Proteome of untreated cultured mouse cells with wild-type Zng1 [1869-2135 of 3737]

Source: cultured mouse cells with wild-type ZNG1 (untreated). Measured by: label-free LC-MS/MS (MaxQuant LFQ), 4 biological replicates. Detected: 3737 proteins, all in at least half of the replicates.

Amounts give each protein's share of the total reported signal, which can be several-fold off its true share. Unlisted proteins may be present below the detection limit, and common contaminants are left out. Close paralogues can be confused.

1869. Syne2 – Nesprin-2 [Q6ZWQ0]	70 ppm
1870. Pkp3 – Plakophilin-3 [Q9QY23]	70 ppm
1871. Unc119b – Protein unc-119 homolog B [Q8C4B4]	70 ppm
1872. Capn1 – Calpain-1 catalytic subunit [O35350]	70 ppm
1873. Wdr5 – WD repeat-containing protein 5 [P61965]	70 ppm
1874. Znf326 – DBIRD complex subunit ZNF326 [O88291]	70 ppm
1875. Zcchc8 – Zinc finger CCHC domain-containing protein 8 [Q9CYA6]	70 ppm
1876. Prrc2a – Protein PRRC2A [Q7TSC1]	70 ppm
1877. Scaf8 – SR-related and CTD-associated factor 8 [Q6DID3]	70 ppm, detected in 3 of 4
1878. Slc7a5 – Large neutral amino acids transporter small subunit 1 [Q9Z127]	70 ppm
1879. Gpn1 – GPN-loop GTPase 1 [Q8VCE2]	70 ppm
1880. Nup43 – Nucleoporin Nup43 [P59235]	70 ppm
1881. Nfkb2 – Nuclear factor NF-kappa-B p100 subunit [Q9WTK5]	70 ppm
1882. Tcerg1 – Transcription elongation regulator 1 [Q8CGF7]	70 ppm
1883. Hpf1 – Histone PARylation factor 1 [Q8CFE2]	70 ppm
1884. Cdh1 – Cadherin-1 [P09803]	70 ppm
1885. Dnaaf5 – Dynein axonemal assembly factor 5 [B9EJR8]	70 ppm
1886. Mrpl2 – Large ribosomal subunit protein uL2m [Q9D773]	70 ppm, detected in 3 of 4
1887. Nup54 – Nuclear pore complex protein Nup54 [Q8BTS4]	70 ppm
1888. Ccndbp1 – Cyclin-D1-binding protein 1 [Q3TVC7]	70 ppm, detected in 3 of 4
1889. Fdft1 – Squalene synthase [P53798]	70 ppm
1890. Nup107 – Nuclear pore complex protein Nup107 [Q8BH74]	70 ppm
1891. Rela – Transcription factor p65 [Q04207]	70 ppm
1892. Samm50 – Sorting and assembly machinery component 50 homolog [Q8BGH2]	69 ppm
1893. Ddx54 – ATP-dependent RNA helicase DDX54 [Q8K4L0]	69 ppm
1894. Nckap1 – Nck-associated protein 1 [P28660]	69 ppm
1895. Scd1 – Acyl-CoA desaturase 1 [P13516]	69 ppm
1896. Smarca4 – SWI/SNF-related matrix-associated actin-dependent regulator of chromatin subfamily A member 4 [Q3TKT4]	69 ppm
1897. Smarce1 – SWI/SNF-related matrix-associated actin-dependent regulator of chromatin subfamily E member 1 [O54941]	69 ppm
1898. Plin2 – Perilipin-2 [P43883]	69 ppm
1899. Dlgap5 – Disks large-associated protein 5 [Q8K4R9]	69 ppm
1900. Nup88 – Nuclear pore complex protein Nup88 [Q8CEC0]	69 ppm
1901. Nucb1 – Nucleobindin-1 [Q02819]	69 ppm
1902. Hdhd2 – Haloacid dehalogenase-like hydrolase domain-containing protein 2 [Q3UGR5]	69 ppm
1903. Ero1a – ERO1-like protein alpha [Q8R180]	69 ppm
1904. Fam98a – Protein FAM98A [Q3TJZ6]	69 ppm
1905. Glg1 – Golgi apparatus protein 1 [Q61543]	69 ppm
1906. Mrps26 – Small ribosomal subunit protein mS26 [Q80ZS3]	69 ppm
1907. Rnmt – mRNA cap guanine-N(7) methyltransferase [Q9D0L8]	69 ppm
1908. Ptpn13 – Tyrosine-protein phosphatase non-receptor type 13 [Q64512]	69 ppm
1909. Rer1 – Protein RER1 [Q9CQU3]	69 ppm
1910. Cpsf4 – Cleavage and polyadenylation specificity factor subunit 4 [Q8BQZ5]	69 ppm
1911. Mbd3 – Methyl-CpG-binding domain protein 3 [Q9Z2D8]	69 ppm
1912. Qdpr – Dihydropteridine reductase [Q8BVI4]	69 ppm
1913. Rab3ip – Rab-3A-interacting protein [Q68EF0]	68 ppm
1914. Map1s – Microtubule-associated protein 1S [Q8C052]	68 ppm
1915. Gtf2i – General transcription factor II-I [Q9ESZ8]	68 ppm
1916. Scamp3 – Secretory carrier-associated membrane protein 3 [O35609]	68 ppm
1917. Mapk14 – Mitogen-activated protein kinase 14 [P47811]	68 ppm
1918. Sacm1l – Phosphatidylinositol-3-phosphatase SAC1 [Q9EP69]	68 ppm
1919. Ints7 – Integrator complex subunit 7 [Q7TQK1]	68 ppm
1920. Atl2 – Atlastin-2 [Q6PA06]	68 ppm
1921. Blvra – Biliverdin reductase A [Q9CY64]	68 ppm
1922. Zc3h18 – Zinc finger CCCH domain-containing protein 18 [Q0P678]	68 ppm
1923. Pwp1 – Periodic tryptophan protein 1 homolog [Q99LL5]	68 ppm
1924. Nat10 – RNA cytidine acetyltransferase [Q8K224]	68 ppm
1925. Yars2 – Tyrosine--tRNA ligase, mitochondrial [Q8BYL4]	68 ppm
1926. Gtf2b – Transcription initiation factor IIB [P62915]	68 ppm
1927. Naxd – ATP-dependent (S)-NAD(P)H-hydrate dehydratase [Q9CZ42]	68 ppm
1928. Sec24b – SEC24 homolog B, COPII coat complex component [Q80ZX0]	68 ppm
1929. Sec61b – Protein transport protein Sec61 subunit beta [Q9CQS8]	68 ppm, detected in 2 of 4
1930. Esyt1 – Extended synaptotagmin-1 [Q3U7R1]	68 ppm
1931. Pgrmc2 – Membrane-associated progesterone receptor component 2 [Q80UU9]	68 ppm
1932. Grhpr – Glyoxylate reductase/hydroxypyruvate reductase [Q91Z53]	68 ppm
1933. Arhgap26 – Rho GTPase-activating protein 26 [Q6ZQ82]	68 ppm
1934. Rabggta – Geranylgeranyl transferase type-2 subunit alpha [Q9JHK4]	68 ppm
1935. Ppp3ca – Protein phosphatase 3 catalytic subunit alpha [P63328]	68 ppm
1936. Exosc5 – Exosome complex component RRP46 [Q9CRA8]	68 ppm
1937. Ptges2 – Prostaglandin E synthase 2 [Q8BWM0]	67 ppm
1938. Prkacb – cAMP-dependent protein kinase catalytic subunit beta [P68181]	67 ppm
1939. Qrich1 – Transcriptional regulator QRICH1 [Q3UA37]	67 ppm
1940. Rab25 – Ras-related protein Rab-25 [Q9WTL2]	67 ppm
1941. Mettl1 – tRNA (guanine-N(7)-)-methyltransferase [Q9Z120]	67 ppm
1942. Trip13 – Pachytene checkpoint protein 2 homolog [Q3UA06]	67 ppm
1943. Kif4 – Chromosome-associated kinesin KIF4 [P33174]	67 ppm
1944. Ndufa6 – NADH dehydrogenase [ubiquinone] 1 alpha subcomplex subunit 6 [Q9CQZ5]	67 ppm
1945. Rpp30 – Ribonuclease P protein subunit p30 [O88796]	67 ppm
1946. Zranb2 – Zinc finger Ran-binding domain-containing protein 2 [Q9R020]	67 ppm
1947. Ist1 – IST1 homolog [Q9CX00]	67 ppm
1948. Nup160 – Nuclear pore complex protein Nup160 [Q9Z0W3]	67 ppm
1949. Chp1 – Calcineurin B homologous protein 1 [P61022]	67 ppm
1950. Scamp2 – Secretory carrier-associated membrane protein 2 [Q9ERN0]	67 ppm
1951. Trmt6 – tRNA (adenine(58)-N(1))-methyltransferase non-catalytic subunit TRM6 [Q8CE96]	67 ppm
1952. Exosc4 – Exosome complex component RRP41 [Q921I9]	67 ppm
1953. Thumpd1 – THUMP domain-containing protein 1 [Q99J36]	67 ppm
1954. Plk1 – Serine/threonine-protein kinase PLK1 [Q07832]	67 ppm
1955. Psme4 – Proteasome activator complex subunit 4 [Q5SSW2]	67 ppm
1956. Chaf1b – Chromatin assembly factor 1 subunit B [Q9D0N7]	67 ppm
1957. Fblim1 – Filamin-binding LIM protein 1 [Q71FD7]	67 ppm
1958. Ngdn – Neuroguidin [Q9DB96]	67 ppm
1959. Yap1 – Transcriptional coactivator YAP1 [P46938]	67 ppm
1960. Exosc9 – Exosome complex component RRP45 [Q9JHI7]	67 ppm
1961. Aldh7a1 – Alpha-aminoadipic semialdehyde dehydrogenase [Q9DBF1]	66 ppm
1962. Rfc1 – Replication factor C subunit 1 [P35601]	66 ppm
1963. Pnpt1 – Polyribonucleotide nucleotidyltransferase 1, mitochondrial [Q8K1R3]	66 ppm
1964. Gabarapl2 – Gamma-aminobutyric acid receptor-associated protein-like 2 [P60521]	66 ppm
1965. Itgb4 – Integrin beta-4 [A2A863]	66 ppm
1966. Ssu72 – RNA polymerase II subunit A C-terminal domain phosphatase SSU72 [Q9CY97]	66 ppm
1967. Acadm – Medium-chain specific acyl-CoA dehydrogenase, mitochondrial [P45952]	66 ppm
1968. Tbc1d15 – TBC1 domain family member 15 [Q9CXF4]	66 ppm
1969. Ube4b – Ubiquitin conjugation factor E4 B [Q9ES00]	66 ppm
1970. Acsl5 – Long-chain-fatty-acid--CoA ligase 5 [Q8JZR0]	66 ppm
1971. Prkar1a – cAMP-dependent protein kinase type I-alpha regulatory subunit [Q9DBC7]	66 ppm
1972. Trappc3 – Trafficking protein particle complex subunit 3 [O55013]	66 ppm
1973. Rbm42 – RNA-binding protein 42 [Q91V81]	66 ppm
1974. Carm1 – Histone-arginine methyltransferase CARM1 [Q9WVG6]	66 ppm
1975. Cetn3 – Centrin-3 [O35648]	66 ppm
1976. Shtn1 – Shootin-1 [Q8K2Q9]	66 ppm
1977. Mtco1 – Cytochrome c oxidase subunit 1 [P00397]	66 ppm, detected in 3 of 4
1978. Pik3c2a – Phosphatidylinositol 4-phosphate 3-kinase C2 domain-containing subunit alpha [Q61194]	66 ppm
1979. Map4k5 – Mitogen-activated protein kinase kinase kinase kinase 5 [Q8BPM2]	65 ppm
1980. Ccdc12 – Coiled-coil domain-containing protein 12 [Q8R344]	65 ppm, detected in 2 of 4
1981. Nrdc – Nardilysin [Q8BHG1]	65 ppm
1982. Txlna – Alpha-taxilin [Q6PAM1]	65 ppm
1983. Ccdc6 – Coiled-coil domain-containing protein 6 [D3YZP9]	65 ppm
1984. Ap1m1 – AP-1 complex subunit mu-1 [P35585]	65 ppm
1985. Lxn – Latexin [P70202]	65 ppm
1986. Nop14 – Nucleolar protein 14 [Q8R3N1]	65 ppm
1987. Exosc6 – Exosome complex component MTR3 [Q8BTW3]	65 ppm
1988. Gmpr2 – GMP reductase 2 [Q99L27]	65 ppm
1989. Myo1e – Unconventional myosin-Ie [E9Q634]	65 ppm
1990. Abcd3 – ATP-binding cassette sub-family D member 3 [P55096]	65 ppm
1991. Ubxn4 – UBX domain-containing protein 4 [Q8VCH8]	65 ppm
1992. Exosc2 – Exosome complex component RRP4 [Q8VBV3]	65 ppm
1993. Senp3 – Sentrin-specific protease 3 [Q9EP97]	65 ppm
1994. Ndc1 – Nucleoporin NDC1 [Q8VCB1]	65 ppm
1995. Mrpl1 – Large ribosomal subunit protein uL1m [Q99N96]	64 ppm
1996. Rida – 2-iminobutanoate/2-iminopropanoate deaminase [P52760]	64 ppm
1997. Srp14 – Signal recognition particle 14 kDa protein [P16254]	64 ppm
1998. Pdcd2 – Programmed cell death protein 2 [P46718]	64 ppm
1999. Mtx1 – Metaxin-1 [P47802]	64 ppm
2000. Polr1d – DNA-directed RNA polymerases I and III subunit RPAC2 [P97304]	64 ppm
2001. Gosr2 – Golgi SNAP receptor complex member 2 [O35166]	64 ppm, detected in 3 of 4
2002. Sqle – Squalene monooxygenase [P52019]	64 ppm
2003. Plekhs1 – Pleckstrin homology domain-containing family S member 1 [Q8BW88]	64 ppm
2004. Mlec – Malectin [Q6ZQI3]	64 ppm
2005. Ppp1r12a – Protein phosphatase 1 regulatory subunit 12A [Q9DBR7]	64 ppm
2006. Ublcp1 – Ubiquitin-like domain-containing CTD phosphatase 1 [Q8BGR9]	64 ppm
2007. Mpp1 – 55 kDa erythrocyte membrane protein [P70290]	64 ppm
2008. Znf622 – Cytoplasmic 60S subunit biogenesis factor ZNF622 [Q91VY9]	64 ppm
2009. Trir – Telomerase RNA component interacting RNase [Q9D735]	64 ppm, detected in 3 of 4
2010. Tmem165 – Putative divalent cation/proton antiporter TMEM165 [P52875]	64 ppm
2011. Ahctf1 – Protein ELYS [Q8CJF7]	63 ppm
2012. Ddx56 – Probable ATP-dependent RNA helicase DDX56 [Q9D0R4]	63 ppm
2013. Hint2 – Adenosine 5'-monophosphoramidase HINT2 [Q9D0S9]	63 ppm
2014. Coro1b – Coronin-1B [Q9WUM3]	63 ppm
2015. Pard6b – Partitioning defective 6 homolog beta [Q9JK83]	63 ppm
2016. Macf1 – Actin cross-linking family 7 [F7ACR9]	63 ppm
2017. Esrp1 – Epithelial splicing regulatory protein 1 [Q3US41]	63 ppm
2018. Rexo2 – Oligoribonuclease, mitochondrial [Q9D8S4]	63 ppm
2019. Crkl – Crk-like protein [P47941]	63 ppm
2020. Pura – Transcriptional activator protein Pur-alpha [P42669]	63 ppm
2021. Ahnak2 – AHNAK nucleoprotein 2 [A0A7N9VR94]	63 ppm
2022. Stam – Signal transducing adapter molecule 1 [P70297]	63 ppm
2023. Ahsa2 – Activator of 90 kDa heat shock protein ATPase homolog 2 [Q8N9S3]	63 ppm
2024. Wdr43 – WD repeat-containing protein 43 [Q6ZQL4]	63 ppm
2025. Trmt1 – tRNA (guanine(26)-N(2))-dimethyltransferase [Q3TX08]	63 ppm
2026. Baiap2 – BAR/IMD domain-containing adapter protein 2 [Q8BKX1]	63 ppm
2027. Stau1 – Double-stranded RNA-binding protein Staufen homolog 1 [Q9Z108]	63 ppm
2028. Pawr – PRKC apoptosis WT1 regulator protein [Q925B0]	63 ppm
2029. Emc2 – ER membrane protein complex subunit 2 [Q9CRD2]	63 ppm
2030. Aldh4a1 – Delta-1-pyrroline-5-carboxylate dehydrogenase, mitochondrial [Q8CHT0]	63 ppm
2031. Vps25 – Vacuolar protein-sorting-associated protein 25 [Q9CQ80]	63 ppm
2032. Tns3 – Tensin-3 [Q5SSZ5]	63 ppm
2033. Tsen34 – tRNA-splicing endonuclease subunit Sen34 [Q8BMZ5]	63 ppm, detected in 3 of 4
2034. Smarcc2 – SWI/SNF complex subunit SMARCC2 [Q6PDG5]	62 ppm
2035. Gatd3 – Glutamine amidotransferase-like class 1 domain-containing protein 3, mitochondrial [Q9D172]	62 ppm
2036. Ubtf – Nucleolar transcription factor 1 [P25976]	62 ppm
2037. Anapc7 – Anaphase-promoting complex subunit 7 [Q9WVM3]	62 ppm
2038. Cwc15 – Spliceosome-associated protein CWC15 homolog [Q9JHS9]	62 ppm
2039. Lzic – Protein LZIC [Q8K3C3]	62 ppm
2040. Ubqln4 – Ubiquilin-4 [Q99NB8]	62 ppm
2041. Atp6v0d1 – V-type proton ATPase subunit d 1 [P51863]	62 ppm
2042. Pqbp1 – Polyglutamine-binding protein 1 [Q91VJ5]	62 ppm
2043. Cpsf1 – Cleavage and polyadenylation specificity factor subunit 1 [Q9EPU4]	62 ppm
2044. Ccdc22 – Coiled-coil domain-containing protein 22 [Q9JIG7]	62 ppm
2045. Pno1 – RNA-binding protein PNO1 [Q9CPS7]	62 ppm
2046. Atp6v1f – V-type proton ATPase subunit F [Q9D1K2]	62 ppm, detected in 3 of 4
2047. Rbm10 – RNA-binding protein 10 [Q99KG3]	62 ppm
2048. Akr7a2 – Aflatoxin B1 aldehyde reductase member 2 [Q8CG76]	62 ppm
2049. Nisch – Nischarin [Q80TM9]	62 ppm
2050. Brix1 – Ribosome biogenesis protein BRX1 homolog [Q9DCA5]	62 ppm
2051. Mrps9 – Small ribosomal subunit protein uS9m [Q9D7N3]	62 ppm
2052. Aspscr1 – Tether containing UBX domain for GLUT4 [Q8VBT9]	62 ppm
2053. Usp47 – Ubiquitin carboxyl-terminal hydrolase 47 [Q8BY87]	62 ppm
2054. Rab11fip5 – Rab11 family-interacting protein 5 [Q8R361]	61 ppm
2055. Pym1 – Partner of Y14 and mago [Q8CHP5]	61 ppm
2056. Psph – Phosphoserine phosphatase [Q99LS3]	61 ppm
2057. Mrpl23 – Large ribosomal subunit protein uL23m [O35972]	61 ppm
2058. Eral1 – GTPase Era, mitochondrial [Q9CZU4]	61 ppm
2059. Riox2 – Ribosomal oxygenase 2 [Q8CD15]	61 ppm
2060. Nub1 – NEDD8 ultimate buster 1 [P54729]	61 ppm
2061. Pcbd1 – Pterin-4-alpha-carbinolamine dehydratase [P61458]	61 ppm
2062. Iws1 – Protein IWS1 homolog [Q8C1D8]	61 ppm
2063. Wdr4 – tRNA (guanine-N(7)-)-methyltransferase non-catalytic subunit WDR4 [Q9EP82]	61 ppm
2064. Ppp1r11 – E3 ubiquitin-protein ligase PPP1R11 [Q8K1L5]	61 ppm
2065. Pold2 – DNA polymerase delta subunit 2 [O35654]	61 ppm
2066. Palld – Palladin [Q9ET54]	61 ppm
2067. Tra2b – Transformer-2 protein homolog beta [P62996]	61 ppm
2068. Ipo11 – Importin-11 [Q8K2V6]	61 ppm
2069. Ncoa5 – Nuclear receptor coactivator 5 [Q91W39]	61 ppm
2070. Mrps7 – Small ribosomal subunit protein uS7m [Q80X85]	61 ppm
2071. Inf2 – Inverted formin-2 [Q0GNC1]	61 ppm
2072. Ermp1 – Endoplasmic reticulum metallopeptidase 1 [Q3UVK0]	61 ppm
2073. Mospd2 – Motile sperm domain-containing protein 2 [Q9CWP6]	61 ppm
2074. Nmd3 – 60S ribosomal export protein NMD3 [Q99L48]	61 ppm
2075. Rai14 – Ankycorbin [Q9EP71]	61 ppm
2076. Bptf – Bromodomain PHD finger transcription factor [E9Q6A7]	61 ppm
2077. Cdk18 – Cyclin-dependent kinase 18 [Q04899]	61 ppm
2078. Txnrd3 – Thioredoxin reductase 3 [Q99MD6]	61 ppm, detected in 3 of 4
2079. Gatad2b – Transcriptional repressor p66-beta [Q8VHR5]	61 ppm
2080. Ndufs8 – NADH dehydrogenase [ubiquinone] iron-sulfur protein 8, mitochondrial [Q8K3J1]	61 ppm
2081. Scyl1 – N-terminal kinase-like protein [Q9EQC5]	61 ppm
2082. Czib – CXXC motif containing zinc binding protein [Q8BHG2]	61 ppm
2083. Cdk11b – Cyclin-dependent kinase 11B [P24788]	60 ppm
2084. Nucb2 – Nucleobindin-2 [P81117]	60 ppm
2085. Aatf – Protein AATF [Q9JKX4]	60 ppm
2086. Kif20a – Kinesin-like protein KIF20A [P97329]	60 ppm
2087. Pfdn4 – Prefoldin subunit 4 [E9Q6U4]	60 ppm
2088. Fis1 – Mitochondrial fission 1 protein [Q9CQ92]	60 ppm
2089. Stk38 – Serine/threonine-protein kinase 38 [Q91VJ4]	60 ppm
2090. Fermt2 – Fermitin family homolog 2 [Q8CIB5]	60 ppm
2091. Utp20 – Small subunit processome component 20 homolog [Q5XG71]	60 ppm
2092. Nmt2 – Glycylpeptide N-tetradecanoyltransferase 2 [O70311]	60 ppm
2093. Son – Protein SON [Q9QX47]	60 ppm
2094. Niban1 – Protein Niban 1 [Q3UW53]	60 ppm
2095. Pax8 – Paired box protein Pax-8 [Q00288]	60 ppm
2096. Tsnax – Translin-associated protein X [Q9QZE7]	60 ppm
2097. Gigyf2 – GRB10-interacting GYF protein 2 [Q6Y7W8]	60 ppm
2098. Dnph1 – 5-hydroxymethyl-dUMP N-hydrolase [Q80VJ3]	60 ppm
2099. Bcl2l1 – Bcl-2-like protein 1 [Q64373]	60 ppm
2100. Pcyt2 – Ethanolamine-phosphate cytidylyltransferase [Q922E4]	60 ppm
2101. Iars2 – Isoleucine--tRNA ligase, mitochondrial [Q8BIJ6]	60 ppm
2102. Spart – Spartin [Q8R1X6]	60 ppm
2103. Ranbp9 – Ran-binding protein 9 [P69566]	60 ppm
2104. Cdc73 – Parafibromin [Q8JZM7]	60 ppm
2105. Syap1 – Synapse-associated protein 1 [Q9D5V6]	60 ppm
2106. Magt1 – Dolichyl-diphosphooligosaccharide--protein glycosyltransferase subunit MAGT1 [Q9CQY5]	60 ppm
2107. Ap3m1 – AP-3 complex subunit mu-1 [Q9JKC8]	60 ppm
2108. Rad23a – UV excision repair protein RAD23 homolog A [P54726]	60 ppm
2109. Nnt – NAD(P) transhydrogenase, mitochondrial [Q61941]	59 ppm
2110. Aldoc – Fructose-bisphosphate aldolase C [P05063]	59 ppm
2111. Polr2b – DNA-directed RNA polymerase II subunit RPB2 [Q8CFI7]	59 ppm
2112. Ints3 – Integrator complex subunit 3 [Q7TPD0]	59 ppm
2113. Cul5 – Cullin-5 [Q9D5V5]	59 ppm
2114. Dbr1 – Lariat debranching enzyme [Q923B1]	59 ppm
2115. Parva – Alpha-parvin [Q9EPC1]	59 ppm
2116. Eny2 – Transcription and mRNA export factor ENY2 [Q9JIX0]	59 ppm, detected in 3 of 4
2117. Pds5b – Sister chromatid cohesion protein PDS5 homolog B [Q4VA53]	59 ppm
2118. Carmil1 – F-actin-uncapping protein LRRC16A [Q6EDY6]	59 ppm
2119. Arfgap1 – ADP-ribosylation factor GTPase-activating protein 1 [Q9EPJ9]	59 ppm
2120. Pkp2 – Plakophilin-2 [Q9CQ73]	59 ppm
2121. Xpo7 – Exportin-7 [Q9EPK7]	59 ppm
2122. Srpra – Signal recognition particle receptor subunit alpha [Q9DBG7]	59 ppm
2123. Nup153 – Nuclear pore complex protein Nup153 [E9Q3G8]	59 ppm
2124. Eps15l1 – Epidermal growth factor receptor substrate 15-like 1 [Q60902]	59 ppm
2125. Timm13 – Mitochondrial import inner membrane translocase subunit Tim13 [P62075]	59 ppm
2126. Ik – Protein Red [Q9Z1M8]	59 ppm
2127. Atxn2 – Ataxin-2 [O70305]	59 ppm
2128. Rap1gds1 – Rap1 GTPase-GDP dissociation stimulator 1 [E9Q912]	59 ppm
2129. Tollip – Toll-interacting protein [Q9QZ06]	59 ppm
2130. Ercc6l – DNA excision repair protein ERCC-6-like [Q8BHK9]	59 ppm
2131. Anapc1 – Anaphase-promoting complex subunit 1 [P53995]	59 ppm
2132. Nfkb1 – Nuclear factor NF-kappa-B p105 subunit [P25799]	59 ppm
2133. Arfrp1 – ADP-ribosylation factor-related protein 1 [Q8BXL7]	58 ppm
2134. Naa20 – N-alpha-acetyltransferase 20 [P61600]	58 ppm, detected in 3 of 4
2135. Utrn – Utrophin [E9Q6R7]	58 ppm